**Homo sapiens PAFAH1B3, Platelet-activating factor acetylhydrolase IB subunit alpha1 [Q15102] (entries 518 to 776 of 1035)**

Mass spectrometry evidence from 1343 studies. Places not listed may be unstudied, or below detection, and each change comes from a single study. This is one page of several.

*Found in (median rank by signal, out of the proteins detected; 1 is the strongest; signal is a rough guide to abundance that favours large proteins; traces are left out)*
motor cortex: rank 1100 of 3000 (1 study)
paraganglioma: rank 1200 of 3500 (1 study)
Hs 766T cells: rank 990 of 2400 (2 studies, 990 to 1000)
SK-MEL-2 cells: rank 1600 of 6600 (1 study)
HBEC3-KT cells: rank 1400 of 4600 (1 study)
PSN1 cells: rank 1900 of 8900 (1 study)
SW1990 cells: rank 1700 of 7000 (1 study)
H460 cells: rank 1400 of 4800 (2 studies, 850 to 2000)
AML cells: rank 1600 of 5800 (4 studies, 1000 to 2700)
colon: rank 1400 of 4400 (7 studies, 80 to 1900)
MCF7 and T47D cells: rank 1800 of 7400 (1 study)
C-33 A cells: rank 760 of 1400 (1 study)
HPNE cells: rank 1500 of 4900 (1 study)
meninges: rank 1100 of 2800 (2 studies, 690 to 1500)
Caki-1 cells: rank 1100 of 2800 (2 studies, 1000 to 1100)
THP-1 cells (Homo sapiens with Semliki Forest virus): rank 1500 of 4900 (1 study)
maternal-fetal contact region: rank 730 of 1200 (1 study)
cancer-associated fibroblasts: rank 1700 of 6700 (2 studies, 700 to 2700)
NCH82 cells: rank 1100 of 2600 (1 study)
retina: rank 1300 of 4100 (2 studies, 950 to 1700)
low-grade serous ovarian carcinoma cell lines: rank 1600 of 5500 (1 study)
CHP-212 cells: rank 920 of 1900 (1 study)
temporal artery: rank 1400 of 4200 (1 study)
SCC13 cells: rank 1400 of 4400 (1 study)
HMC3 cells: rank 1900 of 8100 (2 studies, 1400 to 2400)
monocytes (Homo sapiens with Zika virus): rank 1100 of 2800 (1 study)
skin fibroblasts: rank 1400 of 4300 (8 studies, middle half 1100 to 1600)
UPMD2 cells: rank 1200 of 3200 (1 study)
iris: rank 1100 of 2800 (1 study)
endothelial cells: rank 1100 of 2700 (2 studies, 660 to 1500)
skin: rank 1300 of 3400 (9 studies, middle half 1100 to 2300)
RT-112 cells: rank 1100 of 2600 (2 studies, 820 to 1400)
internal thoracic artery endothelial cells: rank 1200 of 3000 (1 study)
fibroblasts: rank 1800 of 6800 (5 studies, 1200 to 3600)
HepAD38 cells: rank 1400 of 4400 (1 study)
Huh7 cells (Homo sapiens with MERS coronavirus): rank 1800 of 6900 (1 study)
tonsil: rank 1500 of 5000 (1 study)
olfactory neuroepithelial cells: rank 1200 of 2900 (1 study)
surgical drain fluid: rank 900 of 1700 (1 study)
A-498 cells: rank 1600 of 5300 (2 studies, 1100 to 2100)
SQ20B cells: rank 1200 of 3200 (1 study)
ACHN cells: rank 1300 of 3400 (1 study)
prostate cancer cells: rank 2000 of 8400 (2 studies, 190 to 3800)
visceral adipose tissue: rank 880 of 1600 (1 study)
KGN cells: rank 1400 of 4100 (3 studies, 1300 to 1800)
luminal progenitor cells: rank 1700 of 5800 (1 study)
foreskin fibroblasts: rank 1200 of 3000 (3 studies, 1100 to 2700)
gastric tumor stroma: rank 880 of 1500 (1 study)
ovarian clear cell carcinoma cells: rank 1800 of 6100 (1 study)
KM12 cells: rank 1700 of 5500 (2 studies, 760 to 2600)
BT-549 cells: rank 1700 of 5900 (4 studies, 560 to 2700)
ascending colon: rank 1100 of 2300 (1 study)
granulosa cells: rank 1500 of 4600 (3 studies, 950 to 1900)
CD4+CCR6+ T cells: rank 1600 of 5000 (1 study)
induced regulatory T cells: rank 1300 of 3500 (1 study)
urinary bladder: rank 1300 of 3100 (2 studies, 690 to 1800)
trophectoderm-like cells: rank 2100 of 8600 (1 study)
NCM460 cells: rank 840 of 1300 (1 study)
kidney cortex: rank 1800 of 6200 (1 study)
cytotrophoblast progenitor cells: rank 1200 of 2900 (1 study)
SUIT-2 cells: rank 1100 of 2300 (2 studies, 1100 to 1200)
nasal secretions: rank 860 of 1400 (1 study)
BT-20 cells: rank 1800 of 6000 (2 studies, 380 to 3200)
colon mucosa: rank 1400 of 3700 (4 studies, 1300 to 2000)
Ramos cells: rank 1600 of 4500 (5 studies, 880 to 2000)
pheochromocytoma cells: rank 1400 of 3600 (1 study)
epidermis of skin equivalent: rank 1400 of 3700 (1 study)
retinal pigment epithelium: rank 2000 of 7100 (1 study)
OKF6/TERT1 cells: rank 1500 of 4100 (1 study)
meningioma: rank 1100 of 2100 (1 study)
bile: rank 1100 of 2000 (2 studies, 800 to 1400)
Flp-In T-REx 293 cells: rank 2200 of 8300 (1 study)
HFFF-TERT fibroblasts (Homo sapiens with Human betaherpesvirus 5): rank 2000 of 7000 (2 studies, 1700 to 2300)
exocrine pancreas: rank 1800 of 5800 (2 studies, 550 to 3100)
BJ fibroblasts: rank 1200 of 2500 (1 study)
exocrine pancreas parenchyma: rank 1900 of 5900 (1 study)
adrenal medulla: rank 1200 of 2400 (1 study)
epithelium overlying fibroblastic foci: rank 1200 of 2500 (1 study)
naive pluripotent stem cells: rank 1600 of 4300 (1 study)
prefrontal cortex: rank 990 of 1600 (3 studies, 530 to 3900)
HGEK-16 gingival keratinocytes (Homo sapiens with Aggregatibacter aphrophilus with Aggregatibacter actinomycetemcomitans): rank 1400 of 3300 (1 study)
SK-N-SH cells (Homo sapiens with Severe acute respiratory syndrome coronavirus 2): rank 1700 of 4600 (1 study)
soleus muscle: rank 1500 of 3600 (1 study)
blood neutrophils: rank 1500 of 3900 (8 studies, middle half 1100 to 1700)
skeletal muscle: rank 1300 of 2700 (11 studies, middle half 1200 to 1800)
Huh7 cells (Homo sapiens with Severe acute respiratory syndrome coronavirus 2): rank 1900 of 5900 (2 studies, 1700 to 2100)
THP-1 macrophages: rank 1700 of 4800 (8 studies, middle half 1400 to 1800)
HGEK-16 gingival keratinocytes: rank 1400 of 3100 (1 study)
placenta: rank 1300 of 2500 (1 study)
peripheral blood AML blasts: rank 1900 of 5500 (1 study)
peripheral blood leukemia cells: rank 1900 of 5600 (3 studies, 1600 to 2200)
MDA-MB-231-LM2 cells: rank 1900 of 5600 (1 study)
D283 Med cells: rank 2500 of 9600 (1 study)
GP2d cells: rank 2000 of 6200 (1 study)
C1R cells: rank 1200 of 2200 (1 study)
KMS-34 cells: rank 1700 of 4700 (1 study)
esophageal epithelium: rank 1300 of 2500 (1 study)
tumor pericytes: rank 1900 of 5600 (1 study)
ARPE-19 cells: rank 2100 of 6600 (2 studies, 960 to 3200)
monocytes: rank 1400 of 2900 (4 studies, 550 to 2100)
occipital artery: rank 1700 of 4200 (1 study)
aortic valve: rank 1600 of 3800 (1 study)
osteoblasts: rank 2200 of 7100 (1 study)
kidney tubulointerstitium: rank 2100 of 6800 (1 study)
iPSC-derived microglia: rank 2100 of 6500 (3 studies, 1300 to 2400)
PEO1 cells: rank 2100 of 6300 (1 study)
MOLT-4 cells: rank 2000 of 5600 (2 studies, 1900 to 2100)
stratum corneum: rank 1600 of 3500 (1 study)
thyroid: rank 1200 of 1900 (1 study)
OCI-AML3 cells: rank 1700 of 4300 (3 studies, 1500 to 2800)
HGEK-16 gingival keratinocytes (Homo sapiens with Aggregatibacter aphrophilus): rank 1500 of 3300 (1 study)
OMM2.5 cells: rank 1600 of 3400 (1 study)
TEX cells: rank 2200 of 6800 (1 study)
DKFZ-BT66 cells: rank 2000 of 5700 (1 study)
bone marrow plasma cells: rank 1900 of 4900 (2 studies, 1800 to 2000)
H292 cells: rank 1100 of 1700 (1 study)
RPMI-8226 cells: rank 2100 of 6200 (2 studies, 1300 to 3000)
naive B cells: rank 1600 of 3300 (2 studies, 680 to 2400)
WPMY-1 cells: rank 1500 of 3100 (1 study)
neutrophils: rank 1500 of 2800 (4 studies, 1300 to 1900)
dermal fibroblasts: rank 2100 of 5700 (9 studies, middle half 1400 to 3100)
HFF-1 cells (Homo sapiens with Human betaherpesvirus 5): rank 2000 of 5100 (1 study)
infected red blood cells (Plasmodium falciparum with Homo sapiens): rank 1200 of 1900 (1 study)
iPSC-derived retinal pigment epithelium: rank 2400 of 7600 (1 study)
melanoma tumor: rank 1400 of 2700 (1 study)
CuFi-5 cells: rank 1700 of 3700 (1 study)
myoblasts: rank 1400 of 2700 (2 studies, 920 to 2000)
activated CD4+ T cells: rank 1600 of 3400 (1 study)
KBM-7 cells: rank 2400 of 7500 (1 study)
MDA-MB-436 cells: rank 1100 of 1600 (1 study)
uterine fluid: rank 1400 of 2400 (1 study)
sonicate fluid: rank 1200 of 1900 (2 studies, 540 to 1900)
UPMM3 cells: rank 1600 of 3200 (1 study)
HGEK-16 gingival keratinocytes (Homo sapiens with Aggregatibacter actinomycetemcomitans): rank 1600 of 3300 (1 study)
cardiac fibroblasts: rank 1600 of 3200 (2 studies, 1600 to 1700)
pleura: rank 2100 of 5500 (1 study)
testis: rank 1800 of 3900 (2 studies, 1100 to 2500)
SF188 cells: rank 1500 of 2800 (1 study)
regulatory T cells: rank 1600 of 3100 (1 study)
umbilical cord blood: rank 1400 of 2200 (1 study)
small airway: rank 1500 of 2600 (1 study)
HaCaT cells (Homo sapiens with Human alphaherpesvirus 1): rank 2200 of 5800 (1 study)
LN-18 cells: rank 1400 of 2300 (1 study)
QH cells: rank 1700 of 3500 (1 study)
conventional CD4+ T cells: rank 1600 of 3000 (1 study)
WI-38 cells: rank 1500 of 2500 (1 study)
iPSC-derived astrocytes: rank 2400 of 6800 (4 studies, 330 to 2600)
dorsolateral prefrontal cortex: rank 1600 of 2800 (1 study)
UMRC-2 cells: rank 1500 of 2400 (1 study)
acute myeloid leukemia cells: rank 1900 of 4300 (1 study)
CD3+ T cells: rank 1700 of 3100 (1 study)
pancreas: rank 2400 of 6200 (3 studies, 560 to 3000)
HT-1080 cells: rank 2100 of 5000 (5 studies, 950 to 3100)
colon submucosa/wall: rank 1600 of 3000 (1 study)
epithelial cells: rank 1600 of 2900 (1 study)
HepaRG cells: rank 1500 of 2400 (1 study)
craniopharyngioma: rank 1800 of 3600 (1 study)
BT12 cells: rank 1500 of 2400 (1 study)
blood platelets: rank 2000 of 4100 (1 study)
BT40 cells: rank 2100 of 4600 (1 study)
kidney: rank 1700 of 3200 (7 studies, 260 to 2400)
NALM-6 cells: rank 2800 of 8100 (1 study)
HFFF2 cells (Homo sapiens with Human betaherpesvirus 5): rank 2500 of 6800 (1 study)
monocyte-derived macrophages: rank 2400 of 5800 (5 studies, 2000 to 3200)
macrophages: rank 1900 of 3600 (2 studies, 1100 to 2600)
H226 cells: rank 1700 of 3100 (1 study)
liver sinusoidal endothelial cells: rank 2600 of 6800 (1 study)
tumor: rank 2500 of 6200 (1 study)
low-density neutrophils: rank 1800 of 3200 (1 study)
T cells: rank 1700 of 3000 (5 studies, 150 to 2200)
cartilage chondrocytes: rank 1800 of 3100 (1 study)
iPSC-derived macrophages: rank 2200 of 4500 (4 studies, 1700 to 3100)
monocyte-derived mature dendritic cells (Homo sapiens with Human alphaherpesvirus 2): rank 2000 of 3900 (1 study)
bone marrow mesenchymal progenitor cells: rank 1900 of 3500 (1 study)
H1944 cells: rank 1700 of 2700 (1 study)
astrocytes (Homo sapiens with Severe acute respiratory syndrome coronavirus 2): rank 2400 of 5600 (1 study)
GSC456 glioblastoma stem cells: rank 2700 of 7000 (1 study)
UPMM2 cells: rank 1800 of 3000 (1 study)
C-28/I2 cells: rank 2000 of 3800 (1 study)
THP-1 macrophages (Homo sapiens with Vaccinia virus): rank 2800 of 7200 (1 study)
CD4+ CAR-T cells: rank 2300 of 5100 (1 study)
platelets: rank 2000 of 3500 (3 studies, 1900 to 2000)
pancreatic stroma: rank 2400 of 5300 (1 study)
glioblastoma primary cells: rank 1800 of 3200 (1 study)
NCI-H838 cells: rank 1800 of 3100 (1 study)
Panc 10.05 cells: rank 2400 of 5500 (1 study)
imBMEP-A cells: rank 2000 of 3500 (1 study)
dermal lymphatic endothelial cells: rank 2300 of 4600 (1 study)
Patu-T cells: rank 1800 of 2800 (1 study)
RD cells (Homo sapiens with Enterovirus A71): rank 1700 of 2600 (1 study)
olfactory mucosa: rank 1900 of 3300 (1 study)
kidney tubular epithelial cells: rank 3200 of 9200 (1 study)
Tig120 fibroblasts: rank 2000 of 3500 (1 study)
astrocytes (Homo sapiens with Human immunodeficiency virus 1 with Severe acute respiratory syndrome coronavirus 2): rank 2500 of 5600 (1 study)
THP-1 cells (Homo sapiens with Mycobacterium marinum): rank 1900 of 3100 (1 study)
myoblasts (Homo sapiens with Zika virus): rank 2000 of 3300 (1 study)
pericytes (Homo sapiens with Severe acute respiratory syndrome coronavirus 2): rank 2800 of 6500 (1 study)
LM2 cells: rank 3000 of 7400 (1 study)
pericytes (Homo sapiens with Human immunodeficiency virus 1 with Severe acute respiratory syndrome coronavirus 2): rank 2800 of 6500 (1 study)
NCI-H1568 cells: rank 3000 of 7200 (1 study)
Hs 578T cells: rank 2600 of 5600 (2 studies, 2400 to 2800)
lung microvascular endothelial cells: rank 2400 of 4600 (1 study)
articular chondrocytes: rank 3000 of 7200 (1 study)
meibomian gland carcinoma cells: rank 2200 of 3800 (1 study)
heart: rank 2100 of 3600 (2 studies, 1400 to 2900)
B cells: rank 1900 of 2900 (3 studies, 240 to 3400)
H1975 cells: rank 1900 of 3000 (1 study)
liver: rank 2500 of 4800 (16 studies, middle half 2100 to 2900)
DKFZ-BT40 cells: rank 2700 of 5600 (1 study)
bladder cancer cell lines: rank 2500 of 4900 (1 study)
OMM2.3 cells: rank 2100 of 3300 (1 study)
head and neck squamous cell carcinoma tumor: rank 3400 of 9200 (1 study)
cholangiocytes: rank 3100 of 7500 (1 study)
HFFF2 cells: rank 3000 of 6700 (1 study)
adipose-derived stem cells: rank 2000 of 3100 (1 study)
MEL202 R625G-DEG cells: rank 3400 of 7900 (1 study)
OCI-Ly1 cells: rank 3400 of 7900 (1 study)
monocyte-derived mature dendritic cells (Homo sapiens with Human alphaherpesvirus 1): rank 2400 of 3900 (1 study)
1BR3-hTERT cells: rank 3300 of 7400 (1 study)
HK-2 cells (Homo sapiens with Severe acute respiratory syndrome coronavirus 2): rank 2500 of 4300 (1 study)
induced hepatocytes: rank 2900 of 5900 (1 study)
pericytes: rank 3100 of 6500 (1 study)
mesangial cells: rank 3200 of 6800 (1 study)
hepatic stellate cells: rank 3100 of 6400 (1 study)
mature monocyte-derived dendritic cells (Homo sapiens with human herpesvirus 1): rank 2400 of 3800 (1 study)
synovial fibroblasts: rank 3100 of 6000 (1 study)
primary hepatocytes: rank 2900 of 5400 (2 studies, 2700 to 3100)
spleen: rank 2200 of 3200 (1 study)
monocyte-derived mature dendritic cells: rank 2500 of 3900 (1 study)
fibroblasts (Homo sapiens with human cytomegalovirus): rank 3300 of 6600 (1 study)
bone marrow mesenchymal stromal cells: rank 3100 of 5800 (1 study)
right atrium: rank 2900 of 5200 (2 studies, 2800 to 3100)
MRC-5 cells (Homo sapiens with Simian adenovirus Y25 with Severe acute respiratory syndrome coronavirus 2): rank 3100 of 5900 (1 study)
hepatocytes: rank 2700 of 4300 (2 studies)
fibroblasts (Homo sapiens with Murine respirovirus): rank 3500 of 7300 (1 study)
RH36 cells: rank 2700 of 4300 (1 study)
MRC-5 cells: rank 3200 of 5900 (1 study)
HSMM-C3 cells: rank 2700 of 4100 (1 study)
valve interstitial cells: rank 3600 of 7600 (1 study)
intracellular in epithelial cells (Pseudomonas aeruginosa with Homo sapiens): rank 2700 of 4200 (1 study)
placenta barrier model: rank 3500 of 7000 (1 study)
nasal mucosa: rank 2600 of 4000 (1 study)
AC16 cells (Homo sapiens with Severe acute respiratory syndrome coronavirus 2): rank 2800 of 4400 (1 study)
HFFF-TERT fibroblasts: rank 3500 of 6900 (2 studies, 3300 to 3600)
NCI-H929 cells: rank 3900 of 8500 (1 study)
JJN-3 cells: rank 3900 of 8400 (1 study)
left ventricle: rank 3200 of 5600 (4 studies, 2800 to 4200)
mature monocyte-derived dendritic cells: rank 2600 of 3800 (1 study)
HFFF-TERT fibroblasts (Homo sapiens with Vaccinia virus): rank 3600 of 6900 (2 studies, 3400 to 3800)
T2 cells: rank 3000 of 4700 (1 study)
left atrium: rank 3200 of 5300 (1 study)
metastatic pancreatic ductal adenocarcinoma tumor: rank 3700 of 7000 (1 study)
interventricular septum: rank 3300 of 5400 (1 study)
HFFF-TERT fibroblasts (Homo sapiens with human cytomegalovirus): rank 3900 of 7300 (1 study)
bile duct: rank 3100 of 4600 (1 study)
KYSE-270 cells: rank 4200 of 8300 (1 study)
synovial membrane: rank 3800 of 7000 (1 study)
SU.86.86 cells: rank 4100 of 7900 (1 study)
urothelial cells (Homo sapiens with BK polyomavirus): rank 4000 of 7500 (1 study)